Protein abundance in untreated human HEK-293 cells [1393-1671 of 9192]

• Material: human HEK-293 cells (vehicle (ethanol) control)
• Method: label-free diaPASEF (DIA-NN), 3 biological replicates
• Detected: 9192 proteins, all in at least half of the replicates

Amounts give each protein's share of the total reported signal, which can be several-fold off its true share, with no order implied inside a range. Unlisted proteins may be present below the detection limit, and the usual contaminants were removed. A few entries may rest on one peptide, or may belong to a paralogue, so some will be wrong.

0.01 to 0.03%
• AASDHPPT
• ABHD10
• ACADM
• ACADVL
• ACBD6
• ACOT9
• ACSL3
• ACTR1B
• ACYP1
• ADD2
• AFG3L2
• AGK
• AKR7A2
• ALDH1B1
• ANKFY1
• ANKRD17
• ANXA3
• AP2A1
• AP2A2
• ARFGAP1
• ARL1
• ARMT1
• ATAD3A
• ATG3
• ATL3
• ATOX1
• ATP5PF
• BAG6
• BCAS2
• BCAT2
• BCR
• BOP1
• C11orf54
• CA8
• CADM1
• CAMK2D
• CAPN2
• CASP3
• CD81
• CDK5RAP3
• CEBPZ
• CFL2
• CHAMP1
• CHERP
• CHLSN
• CHMP4B
• CIAPIN1
• CLASP1
• CLINT1
• CMAS
• CMC1
• CMSS1
• COPS5
• COPS6
• CPOX
• CPSF4
• CPSF6
• CSTF2
• CSTF3
• CTBP1
• CTCF
• CTPS2
• CTSC
• CUL3
• CYB5A
• DBNL
• DCAF7
• DCUN1D5
• DDX19A
• DDX23
• DDX42
• DIABLO
• DNAAF5
• DSG2
• ECI2
• EHD1
• EIF2A
• EIF2B1
• EIF2B3
• EIF2B5
• EIF4A2
• ELAC2
• ENAH
• ENY2
• EPB41L3
• ERLIN2
• ERO1A
• ESYT1
• EXOC6
• EXOSC10
• FAH
• FAM98A
• FIP1L1
• FKBP1A
• FMR1
• FOXK1
• FTSJ3
• G6PD
• GGH
• GLS
• GNA11
• GNAS
• GNG12
• GPS1
• GRPEL1
• GRSF1
• GTF3C1
• GTPBP1
• H1-0
• HADH
• HGS
• HK2
• HLA-B
• HM13
• HMGN1
• HMOX2
• IDH1
• IGF2R
• ILKAP
• IMPA1
• IRF2BP2
• ITGB1
• KIFBP
• KRTCAP2
• KTN1
• LAMP1
• LAMTOR3
• LAMTOR5
• LANCL1
• LRPAP1
• LSM12
• LUC7L
• MACROD1
• MACROH2A2
• MAPK3
• MAZ
• ME1
• MGST3
• MKI67
• MORF4L1
• MRPL22
• MRPL48
• MRRF
• MTA1
• MYCBP
• NAXE
• NCAPD2
• NCAPH
• NCBP1
• NCDN
• NCKAP1
• NCS1
• NDUFAF2
• NEK9
• NHERF1
• NIP7
• NIPSNAP2
• NIT2
• NME2P1
• NOC2L
• NOLC1
• NPM3
• NTPCR
• NUP107
• NUP210
• NUP214
• NUP98
• OCIAD1
• OSBPL9
• PBK
• PCBD1
• PDCD11
• PDS5A
• PEG10
• PFDN1
• PFDN4
• PGAM5
• PGM1
• PGRMC2
• PHAX
• PHF5A
• PHYHIP
• PITRM1
• PKN1
• PNMA2
• POLDIP2
• POLDIP3
• POLR2B
• PPIE
• PPIL1
• PPP1CB
• PPP1R7
• PPP1R8
• PPP2R2A
• PPP2R5D
• PPP3CA
• PREP
• PRP4K
• PRXL2A
• PSMD14
• PSMF1
• PSMG2
• PTPN11
• PUM3
• PWP2
• PYGB
• PYM1
• RAB21
• RAB2A
• RAB3GAP2
• RALA
• RANBP2
• RAVER1
• RBFOX2
• RBM25
• RBM28
• RECQL
• REEP5
• RHOT2
• RNF126
• RTCA
• SAAL1
• SCCPDH
• SDHC
• SEC11A
• SF3A2
• SLC7A1
• SMAP
• SMAP2
• SMARCA4
• SMC2
• SMC4
• SMCHD1
• SMS
• SNRPC
• SPAG9
• SRA1
• SRC
• STAG2
• STAU1
• STK4
• STON2
• SUPT4H1
• SUPT5H
• SUPV3L1
• SYNGR2
• TBCD
• TBL3
• TCAF1
• TFRC
• TGFBR1
• TICAM2/TMED7
• TJP1
• TMED2
• TMEM30A
• TNPO3
• TPD52
• TPD52L1
• TRMT10C
• TUBAL3
• TUBB2A
• TXNL1
• TXNL4A
• UAP1
• UBA3
• UBA6
• UBE2S
• UBFD1
• UGGT1
• UHRF1
• UQCC2
• UQCR10
• UQCRQ
• URM1
• USP7
• UTP15
• VAPB
• ZNF326
• ZYX